**Sphingosine-1-phosphate phosphatase 1 (Sgpp1) in Rattus norvegicus**

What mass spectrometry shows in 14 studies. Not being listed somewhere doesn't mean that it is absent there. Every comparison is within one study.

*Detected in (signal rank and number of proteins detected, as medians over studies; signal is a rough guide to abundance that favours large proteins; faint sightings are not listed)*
glomerulus — rank 2300 of 6200 (1 study)
kidney tubules — rank 2400 of 5900 (1 study)
kidney — rank 3000 of 7300 (3 studies, 3000 to 3200)
oligodendrocyte precursor cells — rank 2300 of 3400 (1 study)
cultured neuronal cells — rank 3500 of 6300 (1 study)
submandibular gland — rank 3000 of 4700 (1 study)
bone marrow mesenchymal stromal cells — rank 4800 of 7300 (1 study)
INS-1E cells — rank 6000 of 10000 (1 study)
hippocampus — rank 5600 of 8500 (2 studies)

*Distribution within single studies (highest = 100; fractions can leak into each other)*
fractions of INS-1E cells: membranes 100, whole 36, nucleus 15

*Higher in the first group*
3 days of differentiation vs undifferentiated myoblasts, in membrane-enriched fraction of rat L6 myoblast cell line differentiated into myotubes: 1.4× (n=3)
7-day myotubes vs undifferentiated myoblasts, in membrane-enriched fraction of rat L6 myoblast cell line differentiated into myotubes: 1.5× (n=3)

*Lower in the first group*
angiotumoroid (tumor cells plus microvascular fragments) vs tumor cell spheroid, in angiotumoroids of primary rat breast tumor cells co-cultured with adipose-derived microvascular fragments in low-attachment culture vs spheroids of primary rat breast tumor cells grown in low-attachment culture: 1.7× (n=4)

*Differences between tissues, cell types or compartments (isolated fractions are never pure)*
membrane fraction vs total lysate, in Rattus norvegicus INS-1E cells: 2.2× higher (n=3)

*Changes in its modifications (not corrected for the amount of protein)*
S65 phosphorylation (Q99P55): cyclosporine A (3 days) vs saline vehicle, in kidney of Wistar rats: 1.4× higher (n=4)